## NCU02707 60S ribosomal protein L6, Neurospora crassa [Q7SH22]

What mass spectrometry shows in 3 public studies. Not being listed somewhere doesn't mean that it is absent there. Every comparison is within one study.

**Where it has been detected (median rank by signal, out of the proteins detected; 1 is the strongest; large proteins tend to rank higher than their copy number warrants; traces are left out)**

- cultured cells  #120 of 3200 (2 studies, 88 to 150)
- mycelium  #550 of 3600 (1 study)
- conidia  #700 of 3600 (1 study)